== mtlA PTS system mannitol-specific EIICBA component, Escherichia coli ==

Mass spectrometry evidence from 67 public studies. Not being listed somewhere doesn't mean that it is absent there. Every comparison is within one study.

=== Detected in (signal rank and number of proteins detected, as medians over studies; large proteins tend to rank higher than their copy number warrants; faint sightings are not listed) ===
  biofilm	rank 210 of 2100 (2 studies, 140 to 270)
  cultured cells (Escherichia coli with Piromyces finnis)	rank 220 of 1600 (1 study)
  cultured cells (Escherichia coli with Escherichia virus T7)	rank 300 of 2700 (1 study)
  cultured cells (Escherichia coli with Escherichia phage hildybeyeler)	rank 280 of 2400 (1 study)
  cultured cells	rank 580 of 1900 (54 studies, middle half 460 to 740)
  cultured cells (Escherichia coli with Eggerthella lenta)	rank 560 of 1300 (1 study)

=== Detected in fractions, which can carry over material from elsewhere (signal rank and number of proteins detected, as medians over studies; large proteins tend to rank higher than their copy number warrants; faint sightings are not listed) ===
  cultured cells, membrane vesicles, gradient fraction 4	rank 110 of 2000 (1 study)
  cultured cells, Tris/Triton X-100-soluble fraction	rank 74 of 820 (1 study)
  cultured cells, membrane vesicles, gradient fraction 5	rank 120 of 2000 (1 study)
  cultured cells, membrane vesicles, gradient fraction 3	rank 130 of 1600 (1 study)
  cultured cells, outer membrane	rank 65 of 400 (1 study)
  cultured cells, membranes	rank 150 of 1600 (2 studies, 70 to 230)
  cultured cells, protein aggregates	rank 180 of 2400 (1 study)
  cultured cells, membrane vesicles, gradient fraction 6	rank 180 of 2000 (1 study)
  cultured cells, Tris/SDS-soluble fraction	rank 110 of 650 (1 study)
  cultured cells, membrane vesicles, gradient fraction 2	rank 120 of 760 (1 study)
  cultured cells, membrane vesicles, gradient fraction 7	rank 260 of 2000 (1 study)
  cultured cells, membrane vesicles, gradient fraction 11	rank 260 of 1900 (1 study)
  cultured cells, 50S ribosomal particles	rank 220 of 860 (1 study)
  cultured cells, inclusion bodies	rank 260 of 1100 (1 study)
  cultured cells, 30S ribosomal particles	rank 290 of 1000 (1 study)
  cultured cells, membrane vesicles, gradient fraction 8	rank 410 of 2000 (1 study)
  cultured cells, insoluble fraction	rank 480 of 2000 (2 studies, 410 to 550)

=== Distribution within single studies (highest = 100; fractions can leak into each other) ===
  fractions of cultured cells: membrane vesicles, gradient fraction 4 100, membrane vesicles, gradient fraction 3 82, membrane vesicles, gradient fraction 5 81, membrane vesicles, gradient fraction 6 60, down to membrane vesicles 27
  fractions of cultured cells: Tris/Triton X-100-soluble fraction 100, Tris/SDS-soluble fraction 56, Tris-soluble fraction 1

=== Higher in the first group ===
  periplasmic hGH production (Hbp signal peptide) vs empty vector [Escherichia coli W3110 Δrha cells carrying a rhamnose-inducible expression vector, grown in LB]: 3.1-fold (n=3)
  periplasmic hGH production (OmpA signal peptide) vs empty vector [Escherichia coli W3110 Δrha cells carrying a rhamnose-inducible expression vector, grown in LB]: 3.2-fold (n=3)
  periplasmic hGH production (PhoA signal peptide) vs empty vector [Escherichia coli W3110 Δrha cells carrying a rhamnose-inducible expression vector, grown in LB]: 1.7-fold (n=3)
  miaA deletion vs wild type [extraintestinal pathogenic Escherichia coli strain UTI89 grown in LB to mid-log phase]: 1.6-fold (n=3)
  early stationary phase vs exponential phase [Escherichia coli K-12 DH5α cells grown in M9LB medium]: 1.4-fold (n=3)
  5x rnpA49 amplification vs rnpA49 parent, both at 30 C [Escherichia coli K-12 MG1655 cultures]: 1.4-fold (n=2)
  K4M* strain vs K4e parental strain, during mevalonate production [engineered formatotrophic Escherichia coli K4 strains carrying the mevalonate pathway plasmid]: 1.6-fold (n=4)
  evolved K4Me1 vs K4e parental strain, during mevalonate production [engineered formatotrophic Escherichia coli K4 strains carrying the mevalonate pathway plasmid]: 2.3-fold (n=4)
  K4M* strain vs K4e parental strain [engineered formatotrophic Escherichia coli K4 strains]: 1.7-fold (n=3)
  evolved K4Me1 vs K4e parental strain [engineered formatotrophic Escherichia coli K4 strains]: 1.7-fold (n=3)
  evolved K4Me2 vs K4e parental strain [engineered formatotrophic Escherichia coli K4 strains]: 1.6-fold (n=3)

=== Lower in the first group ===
  pta mutant vs wild type [Escherichia coli cells]: 1.8-fold (n=3)
  CP4-57 prophage deletion vs wild type, mid-log in LB [Escherichia coli MG1655 cultures]: 1.6-fold (n=3)
  ssrA deletion vs wild type, mid-log in LB [Escherichia coli MG1655 cultures]: 1.6-fold (n=3)
  90 min outgrowth vs stationary phase (0 min) [Escherichia coli K-12 cells growing in LB]: 5.5-fold (n=2)
  hfq deletion vs wild type [Escherichia coli K-12 MG1655 cells grown in Gutnick minimal medium and nitrogen-starved for 24 h]: 1.4-fold (n=3)
  reduced CM-AMP1 (sub-lethal) vs untreated [Escherichia coli K-12 cultures]: 2.3-fold (n=5)
  nitroxoline-resistant mutant M10 vs wild type [Escherichia coli ATCC 25922 grown to early stationary phase in Mueller-Hinton broth]: 2.1-fold (n=4)
  lon E240K suppressor vs rnpA49 parent, both at 30 C [Escherichia coli K-12 MG1655 cultures]: 1.4-fold (n=2)
  corramycin (0.125x MIC) vs DMSO [Escherichia coli ATCC 25922 cells grown in LB to early stationary phase]: 1.7-fold (n=4)
  glucose plus casamino acids vs glucose only, wild type [Escherichia coli BW25113 cells grown in M9 minimal medium]: 1.7-fold (n=3)
  strain LY177 vs strain BW25113, both in glucose [Escherichia coli cells grown in M9 minimal medium]: 1.8-fold (n=3)

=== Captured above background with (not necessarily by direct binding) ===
  PpiD-SPA pull-down vs control pull-down [anti-FLAG pull-downs of peptidisc-reconstituted membrane proteome from Escherichia coli K-12 cells]: 4.6-fold (n=6)

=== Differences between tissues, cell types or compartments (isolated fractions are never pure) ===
  Tris/Triton X-100-soluble fraction vs Tris-soluble fraction [Escherichia coli K-12 MG1655 cells grown in LB to early stationary phase]: 560-fold higher (n=3)
  Tris/SDS-soluble fraction vs Tris-soluble fraction [Escherichia coli K-12 MG1655 cells grown in LB to early stationary phase]: 190-fold higher (n=3)